**SYNJ2BP-COX16, Cytochrome c oxidase assembly protein COX16 homolog, mitochondrial in Homo sapiens**

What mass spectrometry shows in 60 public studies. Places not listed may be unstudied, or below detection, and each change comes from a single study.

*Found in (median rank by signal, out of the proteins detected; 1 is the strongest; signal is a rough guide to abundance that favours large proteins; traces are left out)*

  semen  #830 of 1800 (1 study)
  craniopharyngioma  #1500 of 5300 (1 study)
  hESC-derived organoids  #1700 of 7200 (1 study)
  iPSC-derived cardiomyocytes  #1800 of 6500 (3 studies, 1000 to 1900)
  iPSC-derived cardiac cells  #1900 of 6800 (1 study)
  iPSC-derived dopaminergic neurons  #2200 of 8800 (1 study)
  enteroids  #2000 of 6300 (1 study)
  ACH-3P cells  #1300 of 2600 (1 study)
  cultured cancer cells  #2400 of 8300 (1 study)
  HepaRG cells  #1300 of 2200 (1 study)
  GSC456 glioblastoma stem cells  #2500 of 7000 (1 study)
  colorectal adenoma  #2200 of 5200 (2 studies, 2100 to 2300)
  temporal cortex  #2200 of 5300 (1 study)
  PSN1 cells  #2900 of 8900 (1 study)
  kidney tubular epithelial cells  #3000 of 9200 (1 study)
  SEM cells  #2900 of 8100 (1 study)
  bone marrow mesenchymal stromal cells  #2500 of 5800 (1 study)
  coronary artery smooth muscle cells  #2000 of 3600 (2 studies, 1800 to 2300)
  BT-20 cells  #3200 of 8100 (1 study)
  cervical squamous cell carcinoma cells  #2900 of 6300 (1 study)
  intestinal epithelial cell monolayers  #2700 of 5500 (1 study)
  embryoid bodies  #3600 of 9500 (1 study)
  T2 cells  #2600 of 4700 (1 study)
  A375R cells  #2900 of 5600 (1 study)
  MDA-MB-468 cells  #3200 of 6700 (1 study)
  breast  #3300 of 7300 (1 study)
  synovial fibroblasts  #3000 of 6000 (1 study)
  temporal artery  #2500 of 4200 (1 study)
  proximal tubular epithelial cells  #3200 of 6400 (1 study)
  ARPE-19 cells  #3600 of 8300 (1 study)
  induced pluripotent stem cells  #3600 of 7900 (3 studies, 3200 to 3800)
  HMC3 cells  #3900 of 8200 (1 study)
  occipital artery  #2800 of 4200 (1 study)
  A549-hACE2 cells  #3600 of 6700 (1 study)
  giant cell tumor of bone cells  #3800 of 7000 (1 study)
  stem cell-derived cerebral organoids  #3300 of 5600 (1 study)
  A549-hACE2 cells (Homo sapiens with Severe acute respiratory syndrome coronavirus 2)  #3700 of 6700 (1 study)
  A375 cells  #3500 of 5800 (1 study)
  OCI-Ly1 cells  #4200 of 7900 (1 study)
  prefrontal cortex  #4400 of 8500 (1 study)
  SH-SY5Y cells  #3800 of 6400 (2 studies, 3800 to 3900)
  cortical organoids  #3700 of 6100 (1 study)
  A549-ACE2 cells  #3800 of 6300 (1 study)
  SUM159PT cells  #4100 of 7200 (1 study)
  K029A cells  #4100 of 6600 (1 study)
  LM2 cells  #4300 of 7400 (1 study)
  osteoblasts  #4300 of 7100 (1 study)
  A549-ACE2 cells (Homo sapiens with Severe acute respiratory syndrome coronavirus 2)  #4100 of 6300 (1 study)
  osteosarcoma cells  #4400 of 7100 (1 study)
  Hs 578T cells  #4000 of 5800 (1 study)
  bone marrow mesenchymal stem cells  #4500 of 7100 (1 study)
  JJN-3 cells  #5600 of 8400 (1 study)

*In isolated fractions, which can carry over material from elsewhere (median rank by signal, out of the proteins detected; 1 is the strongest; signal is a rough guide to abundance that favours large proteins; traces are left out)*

  U2OS cells, mitochondrial membranes  #100 of 3600 (1 study)
  HEK293T cells, mitochondria  #150 of 2900 (1 study)
  SHEP21N cells, membranes  #320 of 3200 (1 study)
  induced pluripotent stem cells, mitochondria-enriched membranes  #390 of 3300 (1 study)

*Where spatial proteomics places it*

  mitochondrion  HEK293 cells, iNeurons

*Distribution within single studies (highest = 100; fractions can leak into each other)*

  MDA-MB-453 cells 100, SUM185PE cells 98, HCC1937 cells 81, BT-549 cells 58, down to HCC2157 cells 40

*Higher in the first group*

  human GSC456 glioblastoma stem cells; YRDC knockdown vs control knockdown, both in high threonine medium: 1.5× (n=4)
  human FreeStyle 293-F (HEK293) suspension cells; AAV5 triple transfection (72 h) vs mock transfection: 1.7× (n=3)
  human HEK293T cells; chronic heat stress 39 °C for 4 days vs 37 °C, wild type: 1.5× (n=3)
  human HEK293T cells; chronic heat stress 39 °C for 4 days vs 37 °C, Hsp90β knockout: 1.5× (n=3)
  adjacent non-tumour kidney tissue from patients with chromophobe renal cell carcinoma; chromophobe renal cell carcinoma tumour vs adjacent healthy kidney tissue: 2.1× (n=10)
  human SH-SY5Y neuroblastoma cells; retinoic acid in 10% FBS for 6 days vs undifferentiated: 2.2× (n=3)
  vastus lateralis skeletal muscle of adult men; long-term endurance training vs untrained, in men: 1.3× (n=9)

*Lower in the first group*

  H9 human embryonic stem cells differentiating into induced neurons by NGN2 induction; day 4 vs day 0 of neuronal differentiation: 1.4× (n=2)
  H9 human embryonic stem cells differentiating into induced neurons by NGN2 induction; day 6 vs day 0 of neuronal differentiation: 1.4× (n=2)
  H9 human embryonic stem cells differentiating into induced neurons by NGN2 induction; day 8 vs day 0 of neuronal differentiation: 1.3× (n=2)

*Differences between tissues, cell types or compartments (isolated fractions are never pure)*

  Homo sapiens CD4+ T cells; membrane/organelle fraction vs cytosol, resting cells: 4.2× higher (n=3)
  Homo sapiens; fibroblast-like synoviocytes vs mesenchymal stromal cells: 1.6× lower (n=5)
  Homo sapiens; whole adipose tissue vs stromal vascular fraction: 1.6× higher (n=7)